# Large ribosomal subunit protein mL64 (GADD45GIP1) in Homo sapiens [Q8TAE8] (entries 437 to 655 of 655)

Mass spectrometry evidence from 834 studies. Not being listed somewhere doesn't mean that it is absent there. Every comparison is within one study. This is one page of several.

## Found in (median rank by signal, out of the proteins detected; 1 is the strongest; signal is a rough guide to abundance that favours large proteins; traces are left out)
coronary artery smooth muscle cells [#2800 of 4000 (1 study)]
KM12C cells [#3600 of 6800 (1 study)]
WaGa cells (Homo sapiens with Merkel cell polyomavirus) [#2800 of 4200 (1 study)]
MAST109 cells [#4100 of 8700 (1 study)]
peripheral blood mononuclear cells [#3600 of 6600 (1 study)]
SEM cells [#4000 of 8100 (1 study)]
HFF-1 cells [#3300 of 5400 (3 studies, 2600 to 3300)]
OKF6/TERT1 cells [#2900 of 4100 (1 study)]
interventricular septum [#3300 of 5400 (1 study)]
A673 cells [#3400 of 5900 (2 studies, 3300 to 3600)]
tumor [#3500 of 6200 (1 study)]
colon mucosa [#3100 of 4900 (1 study)]
H9 embryonic stem cells [#3000 of 4600 (1 study)]
fibroblasts [#3500 of 6000 (4 studies, 2700 to 4700)]
cancer-associated fibroblasts [#3700 of 6700 (2 studies, 2900 to 4500)]
Mono-Mac-6 cells [#3500 of 6000 (1 study)]
bladder cancer cell lines [#3100 of 4900 (1 study)]
giant cell tumor of bone cells [#3800 of 7000 (1 study)]
HBEC3-KT cells [#3100 of 4600 (1 study)]
fibroblasts (Homo sapiens with human cytomegalovirus) [#3700 of 6600 (1 study)]
UT-7 cells [#3500 of 5900 (1 study)]
T2 cells [#3100 of 4700 (1 study)]
gingival fibroblasts (Homo sapiens with Human alphaherpesvirus 1) [#3300 of 5200 (1 study)]
NALM-6 cells [#4100 of 8100 (1 study)]
Mast97 cells [#4300 of 8700 (1 study)]
SET-2 cells [#3500 of 5900 (1 study)]
lentoid bodies [#4300 of 8700 (1 study)]
iPSC-derived astrocytes (Homo sapiens with JC polyomavirus) [#4000 of 7600 (1 study)]
colorectal tumor [#3600 of 6100 (3 studies, 2100 to 4000)]
kidney cortex [#3600 of 6200 (1 study)]
ovarian tumor [#4000 of 7300 (3 studies, 1900 to 4200)]
OCI-Ly1 cells [#4100 of 7900 (1 study)]
OPM-2 cells [#4200 of 8100 (1 study)]
ovarian clear cell carcinoma cells [#3600 of 6100 (1 study)]
HEL cells [#3400 of 5500 (1 study)]
HEL92.1.7 cells [#3600 of 5800 (1 study)]
peripheral blood leukemia cells [#3500 of 5600 (3 studies, 3100 to 3500)]
Huh7 cells (Homo sapiens with SARS coronavirus) [#3800 of 6500 (1 study)]
SKOV3-IP1 cells [#3700 of 6300 (1 study)]
KM12SM cells [#3800 of 6700 (1 study)]
HFFF-TERT fibroblasts [#3800 of 6400 (2 studies, 2600 to 4900)]
tumor pericytes [#3600 of 5600 (1 study)]
KM12L4a cells [#3600 of 5600 (1 study)]
vertebra [#3600 of 5700 (1 study)]
HFFF-TERT fibroblasts (Homo sapiens with Vaccinia virus) [#3900 of 6500 (2 studies, 2800 to 4900)]
midbrain organoids [#3800 of 6300 (1 study)]
KURAMOCHI cells [#3400 of 5100 (1 study)]
IGROV1 cells [#3500 of 5200 (1 study)]
CA1 region of hippocampus [#3500 of 5300 (1 study)]
organotypic epidermis [#4000 of 6700 (1 study)]
Huh7 cells (Homo sapiens with MERS coronavirus) [#4000 of 6900 (1 study)]
enteroids [#3900 of 6300 (1 study)]
osteoblasts [#4100 of 7100 (1 study)]
OE33 cells [#3600 of 5500 (1 study)]
GP2d cells [#3900 of 6200 (1 study)]
ML-2 cells [#3700 of 5800 (1 study)]
fibroblasts (Homo sapiens with Murine respirovirus) [#4200 of 7300 (1 study)]
iPSC-derived midbrain progenitor cells [#4000 of 6700 (1 study)]
hepatocytes [#3600 of 5200 (1 study)]
cultured cancer cells [#4500 of 8300 (1 study)]
hippocampus [#3600 of 5300 (1 study)]
memory T cells [#3700 of 5500 (1 study)]
skull [#3600 of 5100 (1 study)]
naive T cells [#3700 of 5400 (1 study)]
liver sinusoidal endothelial cells [#4200 of 6800 (1 study)]
telencephalic organoids [#3900 of 5900 (1 study)]
CD34+ hematopoietic stem/progenitor cells [#4200 of 7000 (1 study)]
urothelial cells (Homo sapiens with BK polyomavirus) [#4400 of 7500 (1 study)]
hepatic stellate cells [#4100 of 6400 (1 study)]
induced neurons [#4400 of 7600 (3 studies, 3500 to 5100)]
SW1463 cells [#4700 of 8600 (1 study)]
LM2 cells [#4400 of 7400 (1 study)]
exocrine pancreas parenchyma [#3900 of 5900 (1 study)]
iPSC-derived myoblasts [#3900 of 5700 (1 study)]
liver spheroids [#4000 of 5900 (1 study)]
A549 cells (Homo sapiens with Human adenovirus C serotype 5) [#3900 of 5600 (1 study)]
SNU-423 cells [#4300 of 6600 (1 study)]
Ewing sarcoma cells [#4500 of 7300 (1 study)]
DU145 cells [#4200 of 6000 (1 study)]
renal proximal tubular epithelial cells [#4700 of 7500 (1 study)]
NCI-H1568 cells [#4600 of 7200 (1 study)]
pancreatic tumor [#4900 of 8200 (2 studies, 4200 to 5600)]
fibroblasts (Homo sapiens with Human betaherpesvirus 5) [#4500 of 6900 (1 study)]
RCC4 cells [#4300 of 6300 (1 study)]
K029A cells [#4400 of 6600 (1 study)]
renal proximal tubular epithelial cells (Homo sapiens with BK polyomavirus) [#4800 of 7500 (1 study)]
metastatic pancreatic ductal adenocarcinoma tumor [#4700 of 7000 (1 study)]
head and neck squamous cell carcinoma tumor [#5400 of 9200 (1 study)]
hippocampal graft (Homo sapiens with Mus musculus) [#5300 of 7600 (1 study)]

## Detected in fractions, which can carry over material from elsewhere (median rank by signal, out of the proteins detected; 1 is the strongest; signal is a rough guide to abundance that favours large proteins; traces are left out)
HEK293T cells, mitoribosomes [#39 of 580 (1 study)]
HEK293T cells, mitochondria [#350 of 2800 (3 studies, 220 to 500)]
mammary epithelial cells, ribosomes [#210 of 880 (1 study)]
HCT116 cells, mitochondria [#310 of 1900 (2 studies, 130 to 490)]
K562 cells, mitochondria soluble fraction [#340 of 2200 (1 study)]
U2OS cells, mitochondrial membranes [#490 of 3600 (1 study)]
MDA-MB-231 cells, membranes [#570 of 4300 (1 study)]
U2OS cells, mitochondria-enriched membranes [#560 of 3900 (1 study)]
pancreatic cancer cell lines, nucleus [#480 of 2800 (1 study)]
SH-SY5Y cells, mitochondria [#510 of 3000 (1 study)]
U2OS cells, mitochondria [#540 of 2100 (1 study)]
K562 cells, mitochondria [#700 of 3100 (1 study)]
HEK293 cells, mitochondria [#780 of 3100 (6 studies, 320 to 1700)]
fibroblasts, mitochondria-enriched membranes [#800 of 3100 (1 study)]
HAP1 cells, mitochondria [#760 of 2700 (1 study)]
induced pluripotent stem cells, mitochondria-enriched membranes [#880 of 3300 (1 study)]
SK-N-AS cells, plasma membrane [#1100 of 4400 (1 study)]
RPE1 cells, chromatin [#1300 of 4600 (1 study)]
HEK293F cells, nucleus [#1500 of 5100 (1 study)]

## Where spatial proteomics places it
mitochondrion [U2OS cells, Flp-In 293 cells, MRC-5 cells, fibroblasts, HFFF2 cells, HEK293 cells, SGBS adipocytes, THP-1 cells, iNeurons, iPSC-CMs, CFBE41o- cells, A549 cells]

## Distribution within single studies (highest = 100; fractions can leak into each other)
HL-60 cells 100, PLB-985 cells 76, SIG-M5 cells 63, MV4-11 cells 58, down to Kasumi-1 cells 27
SU.86.86 cells 100, KYSE-270 cells 99, TT cells 85, COR-L24 cells 38
fractions of trophectoderm stem cells: nanovesicles 100, whole 40
CAL-33 cells 100, HEK293T cells 72, SK-N-AS cells 64, Jurkat cells 45
HepG2 cells 100, HLE cells 77, HuH-1 cells 71, HLF cells 69, down to SNU-182 cells 43
AsPC-1 cells 100, SW1990 cells 78, HPAC cells 55, Panc 10.05 cells 53, down to PANC-1 cells 36
HepG2 cells 100, HLE cells 77, HuH-1 cells 71, HLF cells 69, down to PH5CH-LTm cells 42
MCF10A cells 100, MDA-MB-231 cells 39, BT-549 cells 35
fractions of MDA-MB-231 cells: motile vesicles 100, blebbisomes 64, large extracellular vesicles 7

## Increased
human A1847 ovarian cancer cells; dBET6-resistant vs parental: 1.8x (n=4)
human A1847 ovarian cancer cells; thalidomide-degrader-resistant vs parental: 1.6x (n=4)
human A375 melanoma cells; gemcitabine (20 nM, 24 h) vs untreated: 1.7x (n=3)
primary human brain astrocytes cultured from healthy cortical tissue; HIV-1 and SARS-CoV-2 co-infection vs mock: 1.5x (n=3)
human bone marrow-derived mesenchymal stromal cells expanded in culture; adipogenic differentiation (14 days) vs undifferentiated: 2.2x (n=5)
adipocytes differentiated in culture from stromal vascular fraction cells of human subcutaneous adipose tissue; rosiglitazone vs solvent control: 2x (n=7)
human HAP1 TAP2 knockout cells; IFNγ vs untreated, in TAP2 knockout cells: 1.5x (n=3)
human HCT116 colorectal cancer cells; BRG1 knockout after 8 months vs early time point: 1.5x (n=2)
human HMC3 microglial cells; narciclasine (24 h) vs DMSO: 1.5x (n=3)
human HMC3 microglial cells; Torin2 (24 h) vs DMSO: 1.5x (n=3)
NP-40-insoluble fraction of human IMR90 lung fibroblasts; replicative senescent vs proliferative: 1.6x (n=4)
proliferative early-passage human IMR90 lung fibroblasts; Inflachromene (5 days) vs untreated: 1.8x (n=3)
human induced pluripotent stem cells 201B7 vs human dermal fibroblasts HDF1388 in culture; iPSC 201B7 vs parental dermal fibroblasts: 1.6x (n=3)
human iPSC-derived cardiomyocytes; day 60 vs day 5 of maturation, wild type: 2.1x (n=3)
human Ff-I01 iPSCs differentiated into hepatocyte-like cells in 2D culture; day 17 of differentiation vs day 0 iPSCs: 1.8x (n=2)
liver tissue from patients with hepatocellular carcinoma; hepatocellular carcinoma tumor vs adjacent non-tumor tissue: 2.9x (n=124)
human LNCaP prostate cancer cells vs human RWPE-1 benign prostate epithelial cells; LNCaP prostate cancer cells vs benign RWPE-1 cells, both in MEM: 1.7x (n=3)
human MM.1S multiple myeloma cells; E14 (1 µM, 18 h) vs DMSO: 1.7x (n=4)
pancreatic cells differentiated in vitro from human embryonic stem cell line HUES8; day 59 duct-like organoids vs day 13 pancreatic progenitors: 1.4x (n=3)
human THP-1 cells; Semliki Forest virus infection vs mock: 2.2x (n=4)

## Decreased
human 22Rv1 prostate cancer cells; PeS-9 (4 µM, 48 h) vs DMSO vehicle: 2.5x (n=3)
human acute myeloid leukaemia cells; TGS1 knockdown vs control shRNA: 1.6x (n=3)
differentiated polarized monolayers of human ARPE-19 cells; LPS (24 h) vs untreated: 2.4x (n=3)
human ASC/TERT1 adipose-derived mesenchymal stem cells carrying an empty vector; osteogenic induction for 14 days vs growth medium (day 0), mock control cells: 1.7x (n=3)
human BT-549 breast cancer cells vs human MCF-10A breast epithelial cells; BT-549 triple-negative breast cancer cells vs non-tumorigenic MCF-10A cells: 2.8x (n=9)
human BxPC-3 pancreatic ductal adenocarcinoma cells; RS-35d (20 µM, 24 h) vs DMSO vehicle: 1.7x (n=3)
cultured human cancer cells; IMT1 (24 h) vs untreated: 2.5x (n=5)
cultured human cancer cells; IMT1 (48 h) vs untreated: 2.7x (n=5)
cultured human cancer cells; IMT1 (96 h) vs untreated: 3.4x (n=5)
human cerebral organoids derived from stem cells; day 25 vs day 0 of differentiation: 1.8x (n=4)
human cerebral organoids derived from stem cells; day 43 vs day 0 of differentiation: 1.6x (n=4)
human cerebral organoids derived from stem cells; day 70 vs day 0 of differentiation: 1.8x (n=4)
human cerebral organoids derived from stem cells; day 120 vs day 0 of differentiation: 1.9x (n=4)
10-week cortical organoids differentiated from human induced pluripotent stem cells vs human induced pluripotent stem cells (UCLiOO017-A-1 line); cortical organoids (IDMA medium) vs undifferentiated iPSCs: 3.1x (n=3)
10-week cortical organoids differentiated from human induced pluripotent stem cells vs human induced pluripotent stem cells (UCLiOO017-A-1 line); cortical organoids (BrainPhys medium) vs undifferentiated iPSCs: 2.3x (n=3)
human DLD-1 colon cancer cells; 40 µM berberine vs DMSO control: 2.1x (n=3, technical repeats)
human DU145 prostate cancer cells; GC7 vs untreated: quantified only in DU145 control (n=3)
embryoid bodies differentiated from human HS980 embryonic stem cells vs human HS980 embryonic stem cells; embryoid body differentiation vs undifferentiated stem cells: 1.3x (n=3)
human EW-3 Ewing sarcoma cells with doxycycline-inducible EWSR1-ERG shRNA; doxycycline-induced EWSR1-ERG knockdown vs untreated: 1.7x (n=3)
human HEK293 cells; MRPS27 knockout vs wild type: 1.6x (n=4)
mitochondria isolated from human HEK293 cells; GTPBP8 knockout vs wild type: 2x (n=3)
human HEK293 cells; MFN2 knockout vs wild type: 1.5x (n=5)
human HEK293 cells; COX6B1 knockout vs wild type: 2.2x (n=3)
human HEK293 cells; ATP5F1B knockout vs wild type: 2.7x (n=3)
human HEK cells with inducible His-tagged SPG7; doxycycline-induced SPG7 E409Q vs uninduced (DMSO): 1.7x (n=5)
human HEK293T cells; chronic heat stress 39 °C for 4 days vs 37 °C, Hsp90α knockout: 1.6x (n=3)
human HEK293T cells; MG132 vs DMSO in complete medium: 1.8x (n=4)
human HEK293T cells; MG132 vs DMSO in cysteine-free medium: 2x (n=4)
human HT-1080 fibrosarcoma cells; elesclomol with CuCl2 vs vehicle (DMSO): 1.5x (n=3)
human hTERT RPE-1 retinal pigment epithelial cells; ionizing radiation-induced senescence vs proliferating cells: 1.6x (n=4)
human imBMEP-A immortalized bone marrow erythroid progenitor cells; day 7 vs day 0 of differentiation: 1.9x (n=8)
proliferative early-passage human IMR90 lung fibroblasts; hydrogen peroxide (2 h, lysed 24 h later) vs untreated: 3.4x (n=3)
human hiPSC-derived Ngn2-induced neurons vs human hiPSCs; Ngn2-induced neurons (18 days) vs hiPSCs: 2x (n=2)
H9 human embryonic stem cells differentiating into induced neurons by NGN2 induction; day 2 vs day 0 of neuronal differentiation: 1.3x (n=2)
H9 human embryonic stem cells differentiating into induced neurons by NGN2 induction; day 6 vs day 0 of neuronal differentiation: 1.4x (n=2)
H9 human embryonic stem cells differentiating into induced neurons by NGN2 induction; day 8 vs day 0 of neuronal differentiation: 1.3x (n=2)
H9 human embryonic stem cells differentiating into induced neurons by NGN2 induction; day 10 vs day 0 of neuronal differentiation: 1.5x (n=2)
H9 human embryonic stem cells differentiating into induced neurons by NGN2 induction; day 12 vs day 0 of neuronal differentiation: 1.6x (n=2)
human KOLF2.1J iPSCs differentiated into neurons in culture; day 10 of neuronal differentiation vs undifferentiated iPSCs: 1.7x (n=5)
human KOLF2.1J iPSCs differentiated into neurons in culture; day 14 of neuronal differentiation vs undifferentiated iPSCs: 1.9x (n=5)
human KOLF2.1J iPSCs differentiated into neurons in culture; day 21 of neuronal differentiation vs undifferentiated iPSCs: 2.1x (n=5)
human KOLF2.1J iPSCs differentiated into neurons in culture; day 28 of neuronal differentiation vs undifferentiated iPSCs: 2.3x (n=5)
NP-40-soluble proteins of human K562 cells; heat shock (0 h recovery) vs mock shock: 1.4x (n=3)
kidney organoids differentiated from human induced pluripotent stem cells; day 34 vs day 22 of differentiation: 1.6x (n=3)
human LUHMES cells differentiated towards neurons in culture; day 15 of differentiation vs day 0, wild type: 2.2x (n=3)
human MCF10A cells; TGF-β1 (10 days) vs untreated: 1.3x (n=2)
mitochondria isolated from human MCF-7 cells; ruxolitinib vs untreated, both in hypoxia (1% O2): 1.6x
human MCF7 breast cancer cells; long-term estrogen deprivation vs parental regular medium: 1.8x (n=3)
human MDA-MB-231 triple-negative breast cancer cells; TR-57 (150 nM, 48 h) vs DMSO vehicle: 3x (n=11)
human MDA-MB-231 breast cancer cells vs human MCF-10A breast epithelial cells; MDA-MB-231 triple-negative breast cancer cells vs non-tumorigenic MCF-10A cells: 2.4x (n=9)
human high-grade serous ovarian cancer cells; BCL2 inhibitor (72 h) vs DMSO: quantified only in DMSO (n=3)
human PC3 cells; compound T (48 h) vs DMSO: 1.6x (n=3)
human RD embryonal rhabdomyosarcoma cells; STAU1 knockdown vs control: 1.8x (n=3)
human ReNcell neural stem cells differentiated into neurons; day 8 vs day 0 of neuronal induction, 2D culture: 1.5x (n=2)
human ReNcell neural stem cells differentiated into neurons; day 18 vs day 0 of neuronal induction, 3D culture: 2x (n=2)
in vitro differentiated human SGBS adipocytes; 10 µM TBBPA vs DMSO (8 days): 2.2x (n=4)
human SW1222 colorectal cancer cells; hypoxia vs normoxia, both at pH 7.4: 2x (n=3)
human U251 glioblastoma cells under continuous temozolomide treatment; temozolomide for 10 days vs untreated: 1.6x (n=5)
chromatin fraction of human U2OS cells; H2O2 (20 min) vs untreated: quantified only in untreated (n=4)

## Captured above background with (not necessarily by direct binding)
GFP pull-downs from chromatin-enriched fractions of human cells; mutant GFP-ELOF1 pull-down vs GFP alone, untreated: quantified only in ELOF1 mutant (n=4)
BioID streptavidin pull-downs of BirA*-ARGLU1 from human Flp-In T-REx 293 cells vs streptavidin pull-downs of BirA* control from human Flp-In T-REx 293 cells; BirA*-ARGLU1 pull-down vs BirA* alone, both vehicle-treated: 540x (n=2)
immunoprecipitates from cytoplasmic extracts of human HCT116 cells; hnRNP U immunoprecipitation vs control IgG: quantified only in hnRNP U IP (n=4)
APEX proximity-labelling streptavidin pull-downs from human HEK293 cells expressing mu-opioid receptor; EYA4-APEX vs cytosolic APEX: 5x (n=3)
anti-FLAG pull-downs from human HEK293 cells stably expressing FLAG-HA-tagged proteins; KAT6A wild-type pull-down vs GFP alone: quantified only in KAT6A wild-type (n=2)
streptavidin pull-downs of biotin-labelled proteins from human HEK293 cells expressing mitochondrial matrix-targeted APEX2; MTS-APEX2 labelling pull-down vs negative control: quantified only in MTS-APEX2 (n=3)
anti-Flag pull-downs from human HEK293 cells stably expressing Flag vector or Flag-GNL3; Flag-GNL3 pull-down vs Flag vector control pull-down: quantified only in Flag-GNL3 (n=3)
antibody-guided proximity-labeling pull-downs from human HEK293T cells; anti-SSBP1 antibody vs control IgG: quantified only in SSBP1 antibody (n=3)
antibody-guided proximity-labeling pull-downs from human HEK293T cells; anti-TOMM20 antibody vs control IgG: 13x (n=3)
anti-FLAG pull-downs from human HEK293T cells; NDUFAB1-FLAG pull-down vs wild-type control pull-down: 4.6x (n=3)
anti-FLAG pull-downs from mitochondria of human HEK293T Flp-In T-REx cells; GTPBP5::FLAG pull-down vs control HEK293T FLAG pull-down: 10x (n=2)
Strep-Tactin pull-downs from human HEK293T cell lysate; H1.2 pull-down vs empty beads: 41x (n=3)
anti-FLAG pull-downs from human HEK293T cells transfected with 3xFLAG-tagged constructs; 3xFLAG-SidL-H571A pull-down vs 3xFLAG-GFP pull-down: quantified only in SidL-H571A bait (n=3)
anti-HA pull-downs from human Huh7.5 hepatoma cells; HA-tagged IGF2BP2 pull-down vs empty-vector control pull-down, mock-infected: quantified only in IGF2BP2 mock (n=5)
anti-HA pull-downs from human Huh7.5 hepatoma cells; HA-tagged IGF2BP2 pull-down vs empty-vector control pull-down, Zika virus-infected: quantified only in IGF2BP2 ZIKV (n=5)
anti-GFP pull-downs from human MDA-MB-231 cells expressing SRSF7-GFP vs anti-GFP pull-downs from human MDA-MB-231 cells expressing GFP; SRSF7-GFP pull-down vs GFP alone, both with DMSO-free untreated cells: 7.9x (n=4)

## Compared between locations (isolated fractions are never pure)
Homo sapiens; primary adipocytes vs stromal vascular fraction: 1.7x higher (n=7)
Homo sapiens CD4+ T cells; membrane/organelle fraction vs cytosol, resting cells: 7.3x higher (n=3)
Homo sapiens; fibroblasts vs iPSCs: 1.5x lower (n=3)
Homo sapiens HEK293F cells; nuclear fraction vs cytoplasmic fraction: 2.1x higher (n=4)
Homo sapiens; HepG2 cells vs PH5CH hepatocytes: 1.8x higher (n=3)

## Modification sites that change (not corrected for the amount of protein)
Y166 phosphotyrosine (Q8TAE8): washed blood platelets from healthy adult volunteers; CRP-XL (10 µg/ml, 5 min) vs resting: 1.6x lower (n=5)